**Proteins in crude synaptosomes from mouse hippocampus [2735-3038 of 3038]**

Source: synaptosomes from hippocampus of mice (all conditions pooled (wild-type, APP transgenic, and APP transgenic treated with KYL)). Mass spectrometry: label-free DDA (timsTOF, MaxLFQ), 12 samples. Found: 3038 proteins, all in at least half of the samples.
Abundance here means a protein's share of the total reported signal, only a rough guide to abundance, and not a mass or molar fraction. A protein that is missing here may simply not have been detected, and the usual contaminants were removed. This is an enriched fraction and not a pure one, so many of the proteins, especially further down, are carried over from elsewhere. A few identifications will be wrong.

| Symbol | Description | Share (ppm) | Usual location |
| --- | --- | --- | --- |
| Ecpas | Proteasome adapter and scaffold protein ECM29 | 30 | endoplasmic reticulum and endosome |
| Rbm3 | RNA-binding protein 3 | 30 | nucleus and cytoplasm |
| Lars1 | Leucine--tRNA ligase, cytoplasmic | 29 | cytoplasm |
| Arfgap3 | ADP-ribosylation factor GTPase-activating protein 3 | 29 | cytoplasm and Golgi |
| Taco1 | Translational activator of cytochrome c oxidase 1 | 29 | mitochondrion |
| Rab22a | Ras-related protein Rab-22A | 29 | endosome membrane and cell membrane |
| Map2k6 | Dual specificity mitogen-activated protein kinase kinase 6 | 29 | nucleus and cytoplasm |
| Gak | Cyclin-G-associated kinase | 29 | cytoplasm and perinuclear region |
| Agap1 | Arf-GAP with GTPase, ANK repeat and PH domain-containing protein 1 | 29 | cytoplasm |
| Naaa | N-acylethanolamine-hydrolyzing acid amidase | 29 | lysosome and membrane |
| Pdxdc1 | Pyridoxal-dependent decarboxylase domain-containing protein 1 | 29 |  |
| Upf3b | UPF3 regulator of nonsense transcripts homolog B (yeast) | 29 |  |
| Tusc3 | Dolichyl-diphosphooligosaccharide--protein glycosyltransferase subunit TUSC3 | 29 | endoplasmic reticulum |
| Asap2 | Arf-GAP with SH3 domain, ANK repeat and PH domain-containing protein 2 | 29 | cytoplasm and Golgi |
| Hdac11 | Histone deacetylase 11 | 29 | nucleus |
| Ggct | Gamma-glutamylcyclotransferase | 29 |  |
| Tax1bp1 | Tax1-binding protein 1 homolog | 29 | cytoplasm and mitochondrion |
| Heph | Hephaestin | 29 | basolateral cell membrane |
| Tars2 | Threonine--tRNA ligase, mitochondrial | 29 | mitochondrion |
| Fam13c | Protein FAM13C | 29 |  |
| Acaca | Acetyl-CoA carboxylase 1 | 29 | cytoplasm and cytosol |
| Dpp3 | Dipeptidyl peptidase 3 | 28 | cytoplasm and cytosol |
| Gcat | 2-amino-3-ketobutyrate coenzyme A ligase, mitochondrial | 28 | mitochondrion and nucleus |
| Akr1e2 | 1,5-anhydro-D-fructose reductase | 28 | cytoplasm |
| Jakmip1 | Janus kinase and microtubule-interacting protein 1 | 28 |  |
| Nit2 | Omega-amidase NIT2 | 28 | cytoplasm |
| Numb | Protein numb homolog | 28 | cell membrane and endosome membrane |
| Map2k7 | Dual specificity mitogen-activated protein kinase kinase 7 | 28 | nucleus and cytoplasm |
| Epm2aip1 | EPM2A-interacting protein 1 | 28 | endoplasmic reticulum |
| Akr1b10 | Aldo-keto reductase family 1, member B10 (aldose reductase) | 28 |  |
| Phkg1 | Phosphorylase b kinase gamma catalytic chain, skeletal muscle/heart isoform | 28 |  |
| Gosr1 | Golgi SNAP receptor complex member 1 | 28 | Golgi |
| Zc3h7b | Zinc finger CCCH type-containing 7B | 28 |  |
| Gprasp1 | G-protein coupled receptor-associated sorting protein 1 | 28 | cytoplasm |
| Jph3 | Junctophilin-3 | 28 | cell membrane and endoplasmic reticulum |
| Nedd4 | E3 ubiquitin-protein ligase NEDD4 | 28 | cytoplasm and nucleus |
| Map6d1 | MAP6 domain-containing protein 1 | 28 | Golgi and cytoplasm |
| Acap2 | Arf-GAP with coiled-coil, ANK repeat and PH domain-containing protein 2 | 28 | endosome membrane and cell membrane |
| Pepd | Xaa-Pro dipeptidase | 28 |  |
| Spg21 | Maspardin | 28 | cytoplasm |
| Kazn | Kazrin | 28 | cell junction and nucleus |
| Dhx36 | ATP-dependent DNA/RNA helicase DHX36 | 28 | nucleus and cytoplasm |
| Gba1 | Lysosomal acid glucosylceramidase | 28 | lysosome |
| Ptprf | Receptor-type tyrosine-protein phosphatase F | 28 | membrane |
| Gstm7 | Glutathione S-transferase Mu 7 | 28 | cytoplasm |
| Chm | Rab proteins geranylgeranyltransferase component A 1 | 27 | cytoplasm and cytosol |
| Vps37b | Vacuolar protein sorting-associated protein 37B | 27 | late endosome membrane |
| Pon2 | Serum paraoxonase/arylesterase 2 | 27 | membrane |
| Enpp4 | Bis(5'-adenosyl)-triphosphatase enpp4 | 27 | cell membrane |
| Acsf3 | Malonate--CoA ligase ACSF3, mitochondrial | 27 | mitochondrion |
| Trpm3 | Transient receptor potential cation channel, subfamily M, member 3 | 27 |  |
| Mcee | Methylmalonyl-CoA epimerase, mitochondrial | 27 | mitochondrion |
| Plxnc1 | Plexin-C1 | 27 | membrane |
| Acat2 | Acetyl-CoA acetyltransferase, cytosolic | 27 | cytoplasm and cytosol |
| Cd109 | CD109 antigen | 27 | cell membrane |
| Vldlr | Very low-density lipoprotein receptor | 27 | membrane and clathrin-coated pit |
| Ppm1f | Protein phosphatase 1F | 27 |  |
| Ica1 | Islet cell autoantigen 1 | 27 | cytoplasm and cytosol |
| Tgoln1 | Trans-Golgi network integral membrane protein 1 | 27 | cell membrane and Golgi |
| H2ac4 | Histone H2A type 1-B | 27 | nucleus and chromosome |
| Amot | Angiomotin | 27 | cell junction and tight junction |
| Dzank1 | Double zinc ribbon and ankyrin repeat-containing protein 1 | 27 | cytoplasm and cytoskeleton |
| Srsf1 | Serine/arginine-rich splicing factor 1 | 27 | cytoplasm and nucleus |
| Npdc1 | Neural proliferation differentiation and control protein 1 | 26 | membrane |
| Sec63 | Translocation protein SEC63 homolog | 26 | endoplasmic reticulum |
| Hint2 | Adenosine 5'-monophosphoramidase HINT2 | 26 | mitochondrion |
| Sirt3 | NAD-dependent protein deacetylase sirtuin-3 | 26 | mitochondrion and cytoplasm |
| Ccdc124 | Coiled-coil domain-containing protein 124 | 26 | cytoplasm and cytoskeleton |
| Eef1e1 | Eukaryotic translation elongation factor 1 epsilon-1 | 26 | cytoplasm and nucleus |
| Ubtd2 | Ubiquitin domain-containing protein 2 | 26 | cytoplasm |
| Mettl7a1 | Methyltransferase-like 7A1 | 26 |  |
| Wdr20 | WD repeat-containing protein 20 | 26 |  |
| Commd9 | COMM domain-containing protein 9 | 26 | nucleus and cytoplasmic vesicle |
| Mrpl15 | Large ribosomal subunit protein uL15m | 26 | mitochondrion |
| Slc4a3 | Anion exchange protein 3 | 26 | cell membrane |
| Csmd1 | CUB and sushi domain-containing protein 1 | 26 | membrane |
| Irgq | Immunity-related GTPase family Q protein | 26 | lysosome and cytoplasmic vesicle |
| Parp1 | Poly [ADP-ribose] polymerase | 26 |  |
| Sorcs3 | VPS10 domain-containing receptor SorCS3 | 26 | cell membrane and synaptic cell membrane |
| Washc4 | WASH complex subunit 4 | 26 | early endosome |
| Cdh8 | Cadherin-8 | 26 | cell membrane |
| Wwox | WW domain-containing oxidoreductase | 26 | cytoplasm and nucleus |
| Commd3 | COMM domain-containing protein 3 | 26 | cytoplasm and nucleus |
| Ankle2 | Ankyrin repeat and LEM domain-containing protein 2 | 26 | endoplasmic reticulum |
| Rin1 | Ras and Rab interactor 1 | 26 | cytoplasm and membrane |
| Gnl1 | Guanine nucleotide-binding protein-like 1 | 25 |  |
| Uba5 | Ubiquitin-like modifier-activating enzyme 5 | 25 | cytoplasm and nucleus |
| Serinc1 | Serine incorporator 1 | 25 | endoplasmic reticulum |
| Pfdn5 | Prefoldin subunit 5 | 25 | nucleus |
| Trmt10c | tRNA methyltransferase 10 homolog C | 25 | mitochondrion |
| Chchd2 | Coiled-coil-helix-coiled-coil-helix domain-containing protein 2 | 25 | nucleus and mitochondrion |
| Lsp1 | Lymphocyte-specific protein 1 | 25 | cell membrane |
| Nectin3 | Nectin-3 | 25 | cell membrane and postsynaptic cell membrane |
| Ppp1r12b | Protein phosphatase 1 regulatory subunit 12B | 24 | cytoplasm and cytoskeleton |
| Ppm1g | Protein phosphatase 1G | 24 | nucleus and membrane |
| Fsd1l | FSD1-like protein | 24 |  |
| Grid2 | Glutamate receptor ionotropic, delta-2 | 24 | postsynaptic cell membrane |
| Ppp6r3 | Serine/threonine-protein phosphatase 6 regulatory subunit 3 | 24 | cytoplasm and nucleus |
| Nacad | NAC-alpha domain-containing protein 1 | 24 | cytoplasm and nucleus |
| Gps1 | COP9 signalosome complex subunit 1 | 24 | cytoplasm and nucleus |
| Cnnm3 | Metal transporter CNNM3 | 24 | cell membrane |
| Ermp1 | Endoplasmic reticulum metallopeptidase 1 | 24 | endoplasmic reticulum |
| Rragc | Ras-related GTP-binding protein C | 24 | cytoplasm and nucleus |
| Pde10a | cAMP and cAMP-inhibited cGMP 3',5'-cyclic phosphodiesterase 10A | 24 | cytoplasm and cytosol |
| Zw10 | Centromere/kinetochore protein zw10 homolog | 24 | cytoplasm and endoplasmic reticulum |
| Luc7l | Putative RNA-binding protein Luc7-like 1 | 24 |  |
| Galnt16 | Polypeptide N-acetylgalactosaminyltransferase 16 | 24 | Golgi |
| Syt5 | Synaptotagmin-5 | 24 | cytoplasmic vesicle and secretory vesicle |
| Birc6 | Dual E2 ubiquitin-conjugating enzyme/E3 ubiquitin-protein ligase BIRC6 | 24 | Golgi and endosome |
| Ly6h | Lymphocyte antigen 6H | 24 | cell membrane |
| Abca5 | Cholesterol transporter ABCA5 | 23 | Golgi and lysosome |
| Nudt16 | U8 snoRNA-decapping enzyme | 23 | nucleus and nucleolus |
| Mcts1 | Malignant T-cell-amplified sequence 1 | 23 | cytoplasm |
| Slitrk1 | SLIT and NTRK-like protein 1 | 23 | membrane and secreted |
| Ids | Iduronate 2-sulfatase | 23 | lysosome |
| Rmc1 | Regulator of MON1-CCZ1 complex | 23 | lysosome and late endosome membrane |
| Mtmr2 | Phosphatidylinositol-3,5-bisphosphate 3-phosphatase MTMR2 | 23 | cytoplasm and early endosome membrane |
| Ccdc136 | Coiled-coil domain-containing protein 136 | 23 | cytoplasmic vesicle and secretory vesicle |
| Apeh | Acylamino-acid-releasing enzyme | 23 | cytoplasm |
| Zdhhc20 | Palmitoyltransferase ZDHHC20 | 23 | Golgi and cell membrane |
| Ppp1r12c | Protein phosphatase 1 regulatory subunit 12C | 23 | cytoplasm and cytoskeleton |
| Uba6 | Ubiquitin-like modifier-activating enzyme 6 | 23 |  |
| Spock1 | Testican-1 | 23 | secreted and extracellular space |
| Kyat3 | Kynurenine--oxoglutarate transaminase 3 | 22 |  |
| Lrfn1 | Leucine-rich repeat and fibronectin type III domain-containing protein 1 | 22 | membrane and synapse |
| Ap3b1 | AP-3 complex subunit beta-1 | 22 | cytoplasmic vesicle and clathrin-coated vesicle membrane |
| Bles03 | UPF0696 protein C11orf68 homolog | 22 |  |
| Tnrc6b | Trinucleotide repeat-containing gene 6B protein | 22 | cytoplasm and p-body |
| Ldah | Lipid droplet-associated hydrolase | 22 | lipid droplet and endoplasmic reticulum |
| Armcx3 | Armadillo repeat-containing X-linked protein 3 | 22 | mitochondrion and cytoplasm |
| Astn2 | Astrotactin-2 | 22 | membrane and perikaryon |
| Fermt2 | Fermitin family homolog 2 | 22 | cytoplasm and cell cortex |
| Camkk1 | Calcium/calmodulin-dependent protein kinase kinase 1 | 22 | cytoplasm and nucleus |
| Prkag2 | 5'-AMP-activated protein kinase subunit gamma-2 | 22 |  |
| Tigar | Fructose-2,6-bisphosphatase TIGAR | 22 | cytoplasm and nucleus |
| Matr3 | Matrin-3 | 22 | nucleus |
| Bmpr2 | Bone morphogenetic protein receptor type-2 | 22 | cell membrane |
| Rbsn | Rabenosyn-5 | 22 | cell membrane and early endosome membrane |
| Rbfox3 | RNA binding protein fox-1 homolog 3 | 22 | nucleus and cytoplasm |
| Cope | Coatomer subunit epsilon | 22 | cytoplasm and Golgi |
| Enpp5 | Ectonucleotide pyrophosphatase/phosphodiesterase family member 5 | 22 | secreted and membrane |
| Mfn1 | Mitofusin-1 | 22 | mitochondrion |
| Pak5 | Serine/threonine-protein kinase PAK 5 | 22 | mitochondrion and cytoplasm |
| Phkb | Phosphorylase b kinase regulatory subunit beta | 22 | cell membrane |
| Mtus2 | Microtubule-associated tumor suppressor candidate 2 homolog | 22 | cytoplasm and cytoskeleton |
| Adsl | Adenylosuccinate lyase | 21 |  |
| Rmdn2 | Regulator of microtubule dynamics protein 2 | 21 | membrane and cytoplasm |
| Tuba8 | Tubulin alpha-8 chain | 21 | cytoplasm and cytoskeleton |
| Lysmd2 | LysM and putative peptidoglycan-binding domain-containing protein 2 | 21 |  |
| Lrp4 | Low-density lipoprotein receptor-related protein 4 | 21 | cell membrane |
| Lrfn2 | Leucine-rich repeat and fibronectin type-III domain-containing protein 2 | 21 | membrane and synapse |
| Kif5a | Kinesin heavy chain isoform 5A | 21 | cytoplasm and perinuclear region |
| Nans | N-acetylneuraminate-9-phosphate synthase | 21 | cytoplasm |
| Myo9a | Unconventional myosin-IXa | 21 | membrane and cytoplasm |
| Cars2 | Probable cysteine--tRNA ligase, mitochondrial | 21 | mitochondrion |
| Fads2 | Acyl-CoA 6-desaturase | 21 | endoplasmic reticulum |
| Sdk2 | Protein sidekick-2 | 21 | cell membrane and synapse |
| Palm3 | Paralemmin-3 | 21 | cytoplasm and cell membrane |
| Ksr1 | Kinase suppressor of Ras 1 | 21 | cytoplasm and membrane |
| Mpdz | Multiple PDZ domain protein | 21 | cell membrane and apical cell membrane |
| Smc3 | Structural maintenance of chromosomes protein 3 | 20 | nucleus and chromosome |
| Fcho2 | F-BAR domain only protein 2 | 20 | membrane and clathrin-coated pit |
| Shisa4 | Protein shisa-4 | 20 | membrane |
| Eefsec | Selenocysteine-specific elongation factor | 20 | cytoplasm and nucleus |
| Vip | VIP peptides | 20 | secreted |
| Scfd2 | Sec1 family domain-containing protein 2 | 20 |  |
| Phaf1 | Phagosome assembly factor 1 | 20 | cytoplasm and preautophagosomal structure |
| Hspa13 | Heat shock 70 kDa protein 13 | 20 | microsome and endoplasmic reticulum |
| Abhd10 | Palmitoyl-protein thioesterase ABHD10, mitochondrial | 20 | mitochondrion |
| Scn4b | Sodium channel regulatory subunit beta-4 | 20 | cell membrane |
| Trnt1 | CCA tRNA nucleotidyltransferase 1, mitochondrial | 20 | mitochondrion and cytoplasm |
| Kcnn2 | Small conductance calcium-activated potassium channel protein 2 | 19 | membrane and cytoplasm |
| Dkk3 | Dickkopf-related protein 3 | 19 | secreted |
| Tmem87a | Transmembrane protein 87A | 19 | cell membrane and Golgi |
| Gcc2 | GRIP and coiled-coil domain-containing protein 2 | 19 | cytoplasm and Golgi |
| Insr | Insulin receptor | 19 | cell membrane and recycling endosome membrane |
| Flad1 | FAD synthase | 19 | cytoplasm |
| Tsnax | Translin-associated protein X | 19 | cytoplasm and perinuclear region |
| Atl2 | Atlastin-2 | 19 | endoplasmic reticulum |
| Aldh3b1 | Aldehyde dehydrogenase family 3 member B1 | 19 | cell membrane |
| Ptrh2 | Peptidyl-tRNA hydrolase 2, mitochondrial | 19 | mitochondrion |
| Spata2l | Spermatogenesis-associated protein 2-like protein | 19 |  |
| Wdfy3 | WD repeat and FYVE domain-containing protein 3 | 18 | nucleus and cytoplasm |
| Tm9sf3 | Transmembrane 9 superfamily member 3 | 18 | membrane |
| Acsl5 | Long-chain-fatty-acid--CoA ligase 5 | 18 | mitochondrion and endoplasmic reticulum |
| Mios | GATOR2 complex protein MIOS | 18 | lysosome |
| Epha7 | Ephrin type-A receptor 7 | 18 | cell membrane |
| Lcp1 | Plastin-2 | 18 | cytoplasm and cytoskeleton |
| Mrtfb | Myocardin-related transcription factor B | 18 | nucleus |
| Pomgnt2 | Protein O-linked-mannose beta-1,4-N-acetylglucosaminyltransferase 2 | 18 | endoplasmic reticulum |
| Gspt2 | Eukaryotic peptide chain release factor GTP-binding subunit ERF3B | 18 | cytoplasm |
| Grik2 | Glutamate receptor ionotropic, kainate 2 | 18 | cell membrane and postsynaptic cell membrane |
| Plin3 | Perilipin-3 | 18 | lipid droplet and endosome membrane |
| Icam1 | Intercellular adhesion molecule 1 | 18 | membrane |
| Numa1 | Nuclear mitotic apparatus protein 1 | 17 | nucleus and nucleoplasm |
| Il6st | Interleukin-6 receptor subunit beta | 17 | cell membrane |
| Glyr1 | Cytokine-like nuclear factor N-PAC | 17 | nucleus and chromosome |
| Pfas | Phosphoribosylformylglycinamidine synthase | 17 | cytoplasm |
| Lpcat4 | Lysophospholipid acyltransferase LPCAT4 | 17 | endoplasmic reticulum |
| Ctps2 | CTP synthase 2 | 17 |  |
| Rims2 | Regulating synaptic membrane exocytosis protein 2 | 17 | synapse and synaptosome |
| Abhd17b | Alpha/beta hydrolase domain-containing protein 17B | 17 | cell membrane and recycling endosome membrane |
| Gfm2 | Ribosome-releasing factor 2, mitochondrial | 17 | mitochondrion |
| Pcm1 | Pericentriolar material 1 protein | 17 | cytoplasm and cytoskeleton |
| Nmt2 | Glycylpeptide N-tetradecanoyltransferase 2 | 16 | cytoplasm and membrane |
| Uba2 | SUMO-activating enzyme subunit 2 | 16 | cytoplasm and nucleus |
| Stat1 | Signal transducer and activator of transcription 1 | 16 | cytoplasm and nucleus |
| Glb1 | Beta-galactosidase | 16 | lysosome |
| Msi2 | RNA-binding protein Musashi homolog 2 | 16 | cytoplasm |
| Ptprn | Receptor-type tyrosine-protein phosphatase-like N | 16 | membrane and cytoplasmic vesicle |
| Ogfrl1 | Opioid growth factor receptor-like protein 1 | 16 |  |
| Dcps | m7GpppX diphosphatase | 16 | cytoplasm and nucleus |
| Parva | Alpha-parvin | 16 | cell junction and focal adhesion |
| Aldh1a7 | Aldehyde dehydrogenase, cytosolic 1 | 16 | cytoplasm |
| Qars1 | Glutamine--tRNA ligase | 16 | cytoplasm and cytosol |
| Ankfy1 | Rabankyrin-5 | 15 | cytoplasm and endosome membrane |
| Hmgcs2 | Hydroxymethylglutaryl-CoA synthase, mitochondrial | 15 | mitochondrion |
| Abca1 | Phospholipid-transporting ATPase ABCA1 | 15 | cell membrane and endosome |
| Pts | 6-pyruvoyl tetrahydrobiopterin synthase | 15 |  |
| Cfap418 | Cilia- and flagella-associated protein 418 | 15 | cytoplasm and photoreceptor inner segment |
| Rdh11 | Retinol dehydrogenase 11 | 15 | endoplasmic reticulum |
| Mark4 | MAP/microtubule affinity-regulating kinase 4 | 15 | cytoplasm and cytoskeleton |
| Cmas | N-acylneuraminate cytidylyltransferase | 15 | nucleus |
| Sike1 | Suppressor of IKBKE 1 | 15 | cytoplasm |
| Wdfy1 | WD repeat and FYVE domain-containing protein 1 | 15 | early endosome |
| Pld2 | Phospholipase D2 | 15 | cell membrane |
| Slc12a9 | Solute carrier family 12 member 9 | 15 | cell membrane and lysosome |
| Klhl22 | Kelch-like protein 22 | 15 | cytoplasm and cytosol |
| Smap2 | Stromal membrane-associated protein 2 | 15 | cytoplasm |
| Islr2 | Immunoglobulin superfamily containing leucine-rich repeat protein 2 | 15 | cell membrane |
| Hnrnpll | Heterogeneous nuclear ribonucleoprotein L-like | 14 |  |
| Ubqln1 | Ubiquilin-1 | 14 | nucleus and cytoplasm |
| Q8R092 | Protein C1orf43 homolog | 14 | membrane and Golgi |
| Epha5 | Ephrin type-A receptor 5 | 14 | cell membrane and cell projection |
| Bcat2 | Branched-chain-amino-acid aminotransferase, mitochondrial | 14 | mitochondrion |
| Igdcc4 | Immunoglobulin superfamily DCC subclass member 4 | 14 | cell membrane |
| Emc3 | ER membrane protein complex subunit 3 | 14 | endoplasmic reticulum |
| Camkk2 | Calcium/calmodulin-dependent protein kinase kinase 2 | 14 | nucleus and cytoplasm |
| Dnajc8 | DnaJ homolog subfamily C member 8 | 14 | nucleus |
| Kalrn | Kalirin | 14 | cytoplasm and cytoskeleton |
| Tmeff1 | Tomoregulin-1 | 14 | cell membrane |
| Armcx4 | Armadillo repeat-containing, X-linked 4 | 14 |  |
| Rgs12 | Regulator of G-protein signaling 12 | 13 | nucleus and cytoplasm |
| Spast | Spastin | 13 | membrane and endoplasmic reticulum |
| Flrt3 | Leucine-rich repeat transmembrane protein FLRT3 | 13 | cell membrane and presynaptic cell membrane |
| Adck5 | Uncharacterized aarF domain-containing protein kinase 5 | 13 | membrane |
| Agap3 | Arf-GAP with GTPase, ANK repeat and PH domain-containing protein 3 | 13 | cytoplasm |
| Pcdh17 | Protocadherin 17 | 13 |  |
| Grip1 | Glutamate receptor-interacting protein 1 | 13 | membrane and cytoplasmic vesicle |
| Panx2 | Pannexin-2 | 13 | cell membrane and Golgi |
| Ryr3 | Ryanodine receptor 3 | 13 | sarcoplasmic reticulum membrane |
| Cbs | Cystathionine beta-synthase | 12 | cytoplasm and nucleus |
| Vta1 | Vacuolar protein sorting-associated protein VTA1 homolog | 12 | cytoplasm and endosome membrane |
| Eml1 | Echinoderm microtubule-associated protein-like 1 | 12 | cytoplasm and perinuclear region |
| Sash1 | SAM and SH3 domain-containing protein 1 | 12 | cytoplasm |
| Zranb2 | Zinc finger Ran-binding domain-containing protein 2 | 12 | nucleus |
| Spryd7 | SPRY domain-containing protein 7 | 12 |  |
| Stt3b | Dolichyl-diphosphooligosaccharide--protein glycosyltransferase subunit STT3B | 12 | endoplasmic reticulum |
| Rgs10 | Regulator of G-protein signaling 10 | 12 | cytoplasm and cytosol |
| P2rx7 | P2X purinoceptor 7 | 12 | cell membrane |
| Tagln | Transgelin | 12 | cytoplasm |
| Nt5e | 5'-nucleotidase | 12 | cell membrane |
| Syap1 | Synapse-associated protein 1 | 12 | cytoplasm and perinuclear region |
| Acy1 | Aminoacylase-1 | 12 | cytoplasm |
| Rnf141 | RING finger protein 141 | 12 | membrane |
| Lzts3 | Leucine zipper putative tumor suppressor 3 | 12 | synapse and postsynaptic density |
| Gabra3 | Gamma-aminobutyric acid receptor subunit alpha-3 | 12 | postsynaptic cell membrane and cell membrane |
| Usp8 | Ubiquitin carboxyl-terminal hydrolase 8 | 12 | cytoplasm and nucleus |
| Erlin1 | Erlin-1 | 11 | endoplasmic reticulum |
| Cnot2 | CCR4-NOT transcription complex subunit 2 | 11 | cytoplasm and nucleus |
| Fut8 | Alpha-(1,6)-fucosyltransferase | 11 | Golgi |
| Memo1 | Protein MEMO1 | 11 |  |
| Ptk7 | Inactive tyrosine-protein kinase 7 | 11 | membrane and cell junction |
| Cluh | Clustered mitochondria protein homolog | 11 |  |
| M6pr | Cation-dependent mannose-6-phosphate receptor | 11 | lysosome |
| Tmem214 | Transmembrane protein 214 | 11 | endoplasmic reticulum |
| Tmcc3 | Transmembrane and coiled-coil domain protein 3 | 11 | endoplasmic reticulum |
| Spats2 | Spermatogenesis-associated serine-rich protein 2 | 11 | cytoplasm |
| Kirrel3 | Kin of IRRE-like protein 3 | 11 | cell membrane and cell projection |
| Slc22a17 | Solute carrier family 22 member 17 | 10 |  |
| Efl1 | Elongation factor-like GTPase 1 | 10 |  |
| Pcyox1l | Prenylcysteine oxidase 1-like | 10 | secreted |
| Lsm3 | U6 snRNA-associated Sm-like protein LSm3 | 10 | nucleus |
| Rnf157 | E3 ubiquitin ligase Rnf157 | 10 | cytoplasm |
| Snrk | SNF-related serine/threonine-protein kinase | 9.9 | nucleus |
| Prom1 | Prominin-1 | 9.8 | apical cell membrane and cell projection |
| Phldb1 | Pleckstrin homology-like domain family B member 1 | 9.8 |  |
| Vma22 | Vacuolar ATPase assembly protein VMA22 | 9.7 | endosome and lysosome |
| Npepl1 | Probable aminopeptidase NPEPL1 | 9.5 |  |
| Lzts1 | Leucine zipper putative tumor suppressor 1 | 9.5 | cytoplasm and cell membrane |
| Spred1 | Sprouty-related, EVH1 domain-containing protein 1 | 9.5 | cell membrane and membrane |
| Eif4a3 | Eukaryotic initiation factor 4A-III | 9.4 | nucleus and cytoplasm |
| Chmp7 | Charged multivesicular body protein 7 | 9.2 | cytoplasm and nucleus |
| Txndc9 | Thioredoxin domain-containing protein 9 | 9 | cytoplasm and nucleus |
| Slc25a19 | Mitochondrial thiamine pyrophosphate carrier | 9 | mitochondrion |
| Eif6 | Eukaryotic translation initiation factor 6 | 9 | cytoplasm and nucleus |
| Esyt2 | Extended synaptotagmin-2 | 8.9 | cell membrane and endoplasmic reticulum |
| Ano10 | Anoctamin-10 | 8.9 | cell membrane |
| Sh3pxd2a | SH3 and PX domain-containing protein 2A | 8.9 | cytoplasm and cell projection |
| Arln | Sarcoplasmic/endoplasmic reticulum calcium ATPase regulator ARLN | 8.6 | endoplasmic reticulum |
| Htt | Huntingtin | 6.7 | cytoplasm and nucleus |
| Abcf1 | ATP-binding cassette sub-family F member 1 | 6.5 | cytoplasm and nucleus |
| Penk | Proenkephalin-A | 6.3 | cytoplasmic vesicle and secretory vesicle |
| Fam169a | Soluble lamin-associated protein of 75 kDa | 6 | nucleus |